# Protein abundance in human embryonic stem cell-derived neural progenitors (rows 1–260 of 7286)

Human embryonic stem cells were differentiated into neural progenitors, the dividing precursors of spinal cord neurons, and their proteins were measured by data-independent acquisition mass spectrometry. The sample is the unlabelled starting point of a pulse SILAC experiment, taken just before the medium was switched to heavy lysine and arginine, so it reflects the steady-state proteome. Human neural progenitors develop more slowly than their mouse counterparts, a difference linked to slower protein turnover.

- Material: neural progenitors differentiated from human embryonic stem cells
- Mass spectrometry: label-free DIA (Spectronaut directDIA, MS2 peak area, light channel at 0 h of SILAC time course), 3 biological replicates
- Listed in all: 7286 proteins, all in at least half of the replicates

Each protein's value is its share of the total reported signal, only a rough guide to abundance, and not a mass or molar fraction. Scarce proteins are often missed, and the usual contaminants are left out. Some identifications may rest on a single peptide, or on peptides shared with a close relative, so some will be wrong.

| Rank | Symbol | Name | Share (%) |
| --- | --- | --- | --- |
| 1 | H4C1 | Histone H4 | 4.6 |
| 2 | H2BC18/H2BC9 | Histone H2B type 2-F | 3.7 |
| 3 | ACTG1 | Actin, cytoplasmic 2 | 1.5 |
| 4 | H1-2 | Histone H1.2 | 1.3 |
| 5 | EEF1A1 | Elongation factor 1-alpha 1 | 0.82 |
| 6 | VIM | Vimentin | 0.81 |
| 7 | H1-5 | Histone H1.5 | 0.79 |
| 8 | H2AC11/H2AC12/H2AC14/… | Histone H2A type 1 | 0.77 |
| 9 | H3-3A | Histone H3.3 | 0.61 |
| 10 | HSP90AB1 | Heat shock protein HSP 90-beta | 0.52 |
| 11 | TUBA1A | Tubulin alpha-1A chain | 0.5 |
| 12 | YWHAB | 14-3-3 protein beta/alpha | 0.43 |
| 13 | RAN | GTP-binding nuclear protein Ran | 0.38 |
| 14 | GAPDH | Glyceraldehyde-3-phosphate dehydrogenase | 0.37 |
| 15 | ENO1 | Alpha-enolase | 0.37 |
| 16 | PRDX1 | Peroxiredoxin-1 | 0.35 |
| 17 | CFL1 | Cofilin-1 | 0.35 |
| 18 | LDHB | L-lactate dehydrogenase B chain | 0.34 |
| 19 | HNRNPA2B1 | Heterogeneous nuclear ribonucleoproteins A2/B1 | 0.32 |
| 20 | PKM | Pyruvate kinase PKM | 0.32 |
| 21 | TUBB | Tubulin beta chain | 0.32 |
| 22 | HNRNPC | Heterogeneous nuclear ribonucleoproteins C1/C2 | 0.32 |
| 23 | PPIA | Peptidyl-prolyl cis-trans isomerase A | 0.32 |
| 24 | HNRNPA1 | Heterogeneous nuclear ribonucleoprotein A1 | 0.32 |
| 25 | HSPA8 | Heat shock cognate 71 kDa protein | 0.32 |
| 26 | TPM4 | Tropomyosin alpha-4 chain | 0.31 |
| 27 | HNRNPK | Heterogeneous nuclear ribonucleoprotein K | 0.3 |
| 28 | HSPA1A/HSPA1B | Heat shock 70 kDa protein 1A | 0.3 |
| 29 | EEF2 | Elongation factor 2 | 0.28 |
| 30 | HNRNPU | Heterogeneous nuclear ribonucleoprotein U | 0.26 |
| 31 | RPS9 | Small ribosomal subunit protein uS4 | 0.26 |
| 32 | YWHAE | 14-3-3 protein epsilon | 0.26 |
| 33 | HSPE1 | 10 kDa heat shock protein, mitochondrial | 0.25 |
| 34 | TUBB4B | Tubulin beta-4B chain | 0.25 |
| 35 | PRDX2 | Peroxiredoxin-2 | 0.25 |
| 36 | COTL1 | Coactosin-like protein | 0.23 |
| 37 | NCL | Nucleolin | 0.23 |
| 38 | HSPD1 | 60 kDa heat shock protein, mitochondrial | 0.23 |
| 39 | ATP5F1A | ATP synthase F(1) complex subunit alpha, mitochondrial | 0.23 |
| 40 | HSP90B1 | Endoplasmin | 0.23 |
| 41 | NASP | Nuclear autoantigenic sperm protein | 0.23 |
| 42 | TUBB2B | Tubulin beta-2B chain | 0.22 |
| 43 | RPL4 | Large ribosomal subunit protein uL4 | 0.22 |
| 44 | NONO | Non-POU domain-containing octamer-binding protein | 0.21 |
| 45 | MIF | Macrophage migration inhibitory factor | 0.21 |
| 46 | HNRNPDL | Heterogeneous nuclear ribonucleoprotein D-like | 0.21 |
| 47 | PRDX6 | Peroxiredoxin-6 | 0.21 |
| 48 | PFN1 | Profilin-1 | 0.2 |
| 49 | H2AC21 | Histone H2A type 2-B | 0.2 |
| 50 | H2BC11 | Histone H2B type 1-J | 0.2 |
| 51 | EIF4A2 | Eukaryotic initiation factor 4A-II | 0.2 |
| 52 | RPS4X | Small ribosomal subunit protein eS4, X isoform | 0.2 |
| 53 | RPL7 | Large ribosomal subunit protein uL30 | 0.2 |
| 54 | H2AZ1/H2AZ2 | Histone H2A.Z | 0.2 |
| 55 | RPS18 | Small ribosomal subunit protein uS13 | 0.2 |
| 56 | RPS13 | Small ribosomal subunit protein uS15 | 0.2 |
| 57 | TUBA4A | Tubulin alpha-4A chain | 0.19 |
| 58 | HNRNPM | Heterogeneous nuclear ribonucleoprotein M | 0.19 |
| 59 | HSP90AA1 | Heat shock protein HSP 90-alpha | 0.19 |
| 60 | RPS6 | Small ribosomal subunit protein eS6 | 0.19 |
| 61 | PHGDH | D-3-phosphoglycerate dehydrogenase | 0.19 |
| 62 | GTF3C4 | General transcription factor 3C polypeptide 4 | 0.19 |
| 63 | TMSB10 | Thymosin beta-10 | 0.18 |
| 64 | SRSF3 | Serine/arginine-rich splicing factor 3 | 0.18 |
| 65 | EEF1G | Elongation factor 1-gamma | 0.18 |
| 66 | CKB | Creatine kinase B-type | 0.17 |
| 67 | HMGA1 | High mobility group protein HMG-I/HMG-Y | 0.17 |
| 68 | RPS25 | Small ribosomal subunit protein eS25 | 0.17 |
| 69 | DPYSL2 | Dihydropyrimidinase-related protein 2 | 0.17 |
| 70 | RPS16 | Small ribosomal subunit protein uS9 | 0.17 |
| 71 | HNRNPH1 | Heterogeneous nuclear ribonucleoprotein H | 0.17 |
| 72 | RPS3A | Small ribosomal subunit protein eS1 | 0.16 |
| 73 | RPL34 | Large ribosomal subunit protein eL34 | 0.16 |
| 74 | NPM1 | Nucleophosmin | 0.16 |
| 75 | PCBP2 | Poly(rC)-binding protein 2 | 0.16 |
| 76 | IGF2BP1 | Insulin-like growth factor 2 mRNA-binding protein 1 | 0.16 |
| 77 | RPL6 | Large ribosomal subunit protein eL6 | 0.16 |
| 78 | RPS19 | Small ribosomal subunit protein eS19 | 0.15 |
| 79 | STMN2 | Stathmin-2 | 0.15 |
| 80 | YWHAZ | 14-3-3 protein zeta/delta | 0.15 |
| 81 | FUS | RNA-binding protein FUS | 0.15 |
| 82 | RPS3 | Small ribosomal subunit protein uS3 | 0.15 |
| 83 | RPL30 | Large ribosomal subunit protein eL30 | 0.15 |
| 84 | RPS15A | Small ribosomal subunit protein uS8 | 0.15 |
| 85 | HSPA2 | Heat shock-related 70 kDa protein 2 | 0.15 |
| 86 | DDX39B | Spliceosome RNA helicase DDX39B | 0.15 |
| 87 | EFTUD2 | 116 kDa U5 small nuclear ribonucleoprotein component | 0.15 |
| 88 | IDH2 | Isocitrate dehydrogenase [NADP], mitochondrial | 0.15 |
| 89 | HSPA5 | Endoplasmic reticulum chaperone BiP | 0.14 |
| 90 | PEBP1 | Phosphatidylethanolamine-binding protein 1 | 0.14 |
| 91 | DDX5 | Probable ATP-dependent RNA helicase DDX5 | 0.14 |
| 92 | RBP1 | Retinol-binding protein 1 | 0.14 |
| 93 | CRABP1 | Cellular retinoic acid-binding protein 1 | 0.14 |
| 94 | SET | Protein SET | 0.14 |
| 95 | TKT | Transketolase | 0.14 |
| 96 | PPIAL4A | Peptidyl-prolyl cis-trans isomerase A-like 4A | 0.14 |
| 97 | PCBP1 | Poly(rC)-binding protein 1 | 0.14 |
| 98 | RPL8 | Large ribosomal subunit protein uL2 | 0.14 |
| 99 | RPL35A | Large ribosomal subunit protein eL33 | 0.14 |
| 100 | RPS7 | Small ribosomal subunit protein eS7 | 0.14 |
| 101 | RPL27A | Large ribosomal subunit protein uL15 | 0.14 |
| 102 | FASN | Fatty acid synthase | 0.14 |
| 103 | RBMX | RNA-binding motif protein, X chromosome | 0.14 |
| 104 | FLNA | Filamin-A | 0.13 |
| 105 | EML1 | Echinoderm microtubule-associated protein-like 1 | 0.13 |
| 106 | AHCY | Adenosylhomocysteinase | 0.13 |
| 107 | RPL26L1 | Ribosomal protein uL24-like | 0.13 |
| 108 | ALDOA | Fructose-bisphosphate aldolase A | 0.13 |
| 109 | UPF2 | Regulator of nonsense transcripts 2 | 0.13 |
| 110 | LMNB1 | Lamin-B1 | 0.13 |
| 111 | XRCC6 | X-ray repair cross-complementing protein 6 | 0.13 |
| 112 | FSCN1 | Fascin | 0.13 |
| 113 | RPL10A | Large ribosomal subunit protein uL1 | 0.13 |
| 114 | ANXA5 | Annexin A5 | 0.13 |
| 115 | SRSF6 | Serine/arginine-rich splicing factor 6 | 0.12 |
| 116 | MACROH2A1 | Core histone macro-H2A.1 | 0.12 |
| 117 | SFPQ | Splicing factor, proline- and glutamine-rich | 0.12 |
| 118 | RPL17 | Large ribosomal subunit protein uL22 | 0.12 |
| 119 | IDH1 | Isocitrate dehydrogenase [NADP] cytoplasmic | 0.12 |
| 120 | ATP5F1B | ATP synthase F(1) complex subunit beta, mitochondrial | 0.12 |
| 121 | PARK7 | Parkinson disease protein 7 | 0.12 |
| 122 | GSTP1 | Glutathione S-transferase P | 0.12 |
| 123 | RPS14 | Small ribosomal subunit protein uS11 | 0.12 |
| 124 | PGK1 | Phosphoglycerate kinase 1 | 0.12 |
| 125 | NME2 | Nucleoside diphosphate kinase B | 0.12 |
| 126 | RACK1 | Small ribosomal subunit protein RACK1 | 0.12 |
| 127 | ANP32A | Acidic leucine-rich nuclear phosphoprotein 32 family member A | 0.12 |
| 128 | RPL35 | Large ribosomal subunit protein uL29 | 0.11 |
| 129 | HNRNPA0 | Heterogeneous nuclear ribonucleoprotein A0 | 0.11 |
| 130 | MYL6 | Myosin light polypeptide 6 | 0.11 |
| 131 | CRABP2 | Cellular retinoic acid-binding protein 2 | 0.11 |
| 132 | LMNB2 | Lamin-B2 | 0.11 |
| 133 | CALM1/CALM2/CALM3 | Calmodulin-1 | 0.11 |
| 134 | MYH10 | Myosin-10 | 0.11 |
| 135 | RPL18 | Large ribosomal subunit protein eL18 | 0.11 |
| 136 | RPL12 | Large ribosomal subunit protein uL11 | 0.11 |
| 137 | RPL22 | Large ribosomal subunit protein eL22 | 0.11 |
| 138 | CCT8 | T-complex protein 1 subunit theta | 0.11 |
| 139 | RDX | Radixin | 0.11 |
| 140 | SLC25A5 | ADP/ATP translocase 2 | 0.11 |
| 141 | HNRNPA3 | Heterogeneous nuclear ribonucleoprotein A3 | 0.11 |
| 142 | SNRPB/SNRPN | Small nuclear ribonucleoprotein-associated proteins B and B' | 0.11 |
| 143 | PCNA | Proliferating cell nuclear antigen | 0.11 |
| 144 | HSPA9 | Stress-70 protein, mitochondrial | 0.11 |
| 145 | RPS2 | Small ribosomal subunit protein uS5 | 0.11 |
| 146 | PAICS | Bifunctional phosphoribosylaminoimidazole carboxylase/phosphoribosylaminoimidazole succinocarboxamide synthetase | 0.11 |
| 147 | PDIA3 | Protein disulfide-isomerase A3 | 0.11 |
| 148 | DHX9 | ATP-dependent RNA helicase A | 0.11 |
| 149 | RPL23 | Large ribosomal subunit protein uL14 | 0.11 |
| 150 | MARCKS | Myristoylated alanine-rich C-kinase substrate | 0.11 |
| 151 | PGD | 6-phosphogluconate dehydrogenase, decarboxylating | 0.11 |
| 152 | RPS8 | Small ribosomal subunit protein eS8 | 0.11 |
| 153 | RBBP4 | Histone-binding protein RBBP4 | 0.1 |
| 154 | UBE2N | Ubiquitin-conjugating enzyme E2 N | 0.1 |
| 155 | MATR3 | Matrin-3 | 0.1 |
| 156 | SLC2A1 | Solute carrier family 2, facilitated glucose transporter member 1 | 0.1 |
| 157 | EIF4A1 | Eukaryotic initiation factor 4A-I | 0.1 |
| 158 | RPLP0 | Large ribosomal subunit protein uL10 | 0.1 |
| 159 | RPL11 | Large ribosomal subunit protein uL5 | 0.1 |
| 160 | ARF1 | ADP-ribosylation factor 1 | 0.1 |
| 161 | ILF2 | Interleukin enhancer-binding factor 2 | 0.1 |
| 162 | RPL13 | Large ribosomal subunit protein eL13 | 0.099 |
| 163 | RPL31 | Large ribosomal subunit protein eL31 | 0.099 |
| 164 | FABP5 | Fatty acid-binding protein 5 | 0.098 |
| 165 | GDI2 | Rab GDP dissociation inhibitor beta | 0.098 |
| 166 | UHRF1 | E3 ubiquitin-protein ligase UHRF1 | 0.098 |
| 167 | RPS27A | Ubiquitin-ribosomal protein eS31 fusion protein | 0.098 |
| 168 | RPS26 | Small ribosomal subunit protein eS26 | 0.098 |
| 169 | RPL23A | Large ribosomal subunit protein uL23 | 0.097 |
| 170 | ACAT2 | Acetyl-CoA acetyltransferase, cytosolic | 0.097 |
| 171 | NES | Nestin | 0.097 |
| 172 | EEF1D | Elongation factor 1-delta | 0.096 |
| 173 | RPL28 | Large ribosomal subunit protein eL28 | 0.096 |
| 174 | MDH1 | Malate dehydrogenase, cytoplasmic | 0.096 |
| 175 | TPI1 | Triosephosphate isomerase | 0.096 |
| 176 | VCP | Transitional endoplasmic reticulum ATPase | 0.096 |
| 177 | RPLP2 | Large ribosomal subunit protein P2 | 0.095 |
| 178 | XRCC5 | X-ray repair cross-complementing protein 5 | 0.095 |
| 179 | HNRNPL | Heterogeneous nuclear ribonucleoprotein L | 0.095 |
| 180 | PA2G4 | Proliferation-associated protein 2G4 | 0.095 |
| 181 | STMN1 | Stathmin | 0.093 |
| 182 | CANX | Calnexin | 0.093 |
| 183 | RPL36A | Large ribosomal subunit protein eL42 | 0.092 |
| 184 | RPL15 | Large ribosomal subunit protein eL15 | 0.091 |
| 185 | CCT6A | T-complex protein 1 subunit zeta | 0.091 |
| 186 | SRSF7 | Serine/arginine-rich splicing factor 7 | 0.09 |
| 187 | EEF1B2 | Elongation factor 1-beta | 0.09 |
| 188 | DPYSL5 | Dihydropyrimidinase-related protein 5 | 0.09 |
| 189 | KHSRP | Far upstream element-binding protein 2 | 0.089 |
| 190 | CLIC1 | Chloride intracellular channel protein 1 | 0.089 |
| 191 | RPL27 | Large ribosomal subunit protein eL27 | 0.089 |
| 192 | RPS21 | Small ribosomal subunit protein eS21 | 0.089 |
| 193 | GANAB | Neutral alpha-glucosidase AB | 0.088 |
| 194 | RPL14 | Large ribosomal subunit protein eL14 | 0.088 |
| 195 | RPL19 | Large ribosomal subunit protein eL19 | 0.088 |
| 196 | RPLP1 | Large ribosomal subunit protein P1 | 0.087 |
| 197 | PARP1 | Poly [ADP-ribose] polymerase 1 | 0.087 |
| 198 | CALR | Calreticulin | 0.087 |
| 199 | CSE1L | Exportin-2 | 0.087 |
| 200 | AKR1B1 | Aldo-keto reductase family 1 member B1 | 0.086 |
| 201 | ISYNA1 | Inositol-3-phosphate synthase 1 | 0.086 |
| 202 | RPS5 | Small ribosomal subunit protein uS7 | 0.086 |
| 203 | ACTA1 | Actin, alpha skeletal muscle | 0.085 |
| 204 | H2BC26 | Histone H2B type 3-B | 0.085 |
| 205 | CCT3 | T-complex protein 1 subunit gamma | 0.085 |
| 206 | RPS23 | Small ribosomal subunit protein uS12 | 0.085 |
| 207 | PSAT1 | Phosphoserine aminotransferase | 0.085 |
| 208 | YWHAQ | 14-3-3 protein theta | 0.085 |
| 209 | H3-7 | Histone H3-7 | 0.084 |
| 210 | RPL24 | Large ribosomal subunit protein eL24 | 0.084 |
| 211 | FUBP1 | Far upstream element-binding protein 1 | 0.084 |
| 212 | RPS11 | Small ribosomal subunit protein uS17 | 0.084 |
| 213 | PRKDC | DNA-dependent protein kinase catalytic subunit | 0.083 |
| 214 | PHB2 | Prohibitin-2 | 0.083 |
| 215 | RPL13A | Large ribosomal subunit protein uL13 | 0.083 |
| 216 | DDX17 | Probable ATP-dependent RNA helicase DDX17 | 0.083 |
| 217 | PDIA6 | Protein disulfide-isomerase A6 | 0.082 |
| 218 | RPL10 | Large ribosomal subunit protein uL16 | 0.082 |
| 219 | HNRNPD | Heterogeneous nuclear ribonucleoprotein D0 | 0.082 |
| 220 | CLTC | Clathrin heavy chain 1 | 0.082 |
| 221 | EIF5A | Eukaryotic translation initiation factor 5A-1 | 0.082 |
| 222 | RPL7A | Large ribosomal subunit protein eL8 | 0.081 |
| 223 | UBE2V1 | Ubiquitin-conjugating enzyme E2 variant 1 | 0.081 |
| 224 | PTGES3 | Prostaglandin E synthase 3 | 0.081 |
| 225 | MYL6B | Myosin light chain 6B | 0.08 |
| 226 | SUMO2 | Small ubiquitin-related modifier 2 | 0.08 |
| 227 | PSMA4 | Proteasome subunit alpha type-4 | 0.079 |
| 228 | HAS1 | Hyaluronan synthase 1 | 0.079 |
| 229 | CNN3 | Calponin-3 | 0.079 |
| 230 | SNRPD2 | Small nuclear ribonucleoprotein Sm D2 | 0.079 |
| 231 | SYNCRIP | Heterogeneous nuclear ribonucleoprotein Q | 0.078 |
| 232 | KHDRBS2 | KH domain-containing, RNA-binding, signal transduction-associated protein 2 | 0.077 |
| 233 | GLO1 | Lactoylglutathione lyase | 0.077 |
| 234 | FAU | Ubiquitin-like FUBI-ribosomal protein eS30 fusion protein | 0.076 |
| 235 | RPSA | Small ribosomal subunit protein uS2 | 0.076 |
| 236 | NARS2 | Asparaginyl-tRNA synthetase | 0.076 |
| 237 | PSMA1 | Proteasome subunit alpha type-1 | 0.076 |
| 238 | RPL5 | Large ribosomal subunit protein uL18 | 0.076 |
| 239 | YWHAG | 14-3-3 protein gamma | 0.076 |
| 240 | PHB1 | Prohibitin 1 | 0.075 |
| 241 | UCHL1 | Ubiquitin carboxyl-terminal hydrolase isozyme L1 | 0.075 |
| 242 | SRSF2 | Serine/arginine-rich splicing factor 2 | 0.075 |
| 243 | H1-4 | Histone H1.4 | 0.075 |
| 244 | RPS12 | Small ribosomal subunit protein eS12 | 0.074 |
| 245 | SERBP1 | SERPINE1 mRNA-binding protein 1 | 0.074 |
| 246 | HINT1 | Adenosine 5'-monophosphoramidase HINT1 | 0.074 |
| 247 | ST13 | Hsc70-interacting protein | 0.074 |
| 248 | PRPF4 | U4/U6 small nuclear ribonucleoprotein Prp4 | 0.074 |
| 249 | TAGLN | Transgelin | 0.073 |
| 250 | MAP1B | Microtubule-associated protein 1B | 0.073 |
| 251 | BANF1 | Barrier-to-autointegration factor | 0.073 |
| 252 | SRSF1 | Serine/arginine-rich splicing factor 1 | 0.073 |
| 253 | LIN28A | Protein lin-28 homolog A | 0.072 |
| 254 | BCLAF1 | Bcl-2-associated transcription factor 1 | 0.072 |
| 255 | STIP1 | Stress-induced-phosphoprotein 1 | 0.072 |
| 256 | KPNA2 | Importin subunit alpha-1 | 0.072 |
| 257 | DBN1 | Drebrin | 0.072 |
| 258 | MCM3 | DNA replication licensing factor MCM3 | 0.072 |
| 259 | RPS28 | Small ribosomal subunit protein eS28 | 0.071 |
| 260 | FKBP3 | Peptidyl-prolyl cis-trans isomerase FKBP3 | 0.071 |

Core histones, especially H4 and H2B, top the list, as expected for rapidly dividing cells with abundant chromatin. Below them sit cytoskeletal proteins, translation factors, glycolytic enzymes, chaperones and hnRNPs. Vimentin and tubulin beta-2B rank high, in keeping with a neural progenitor identity.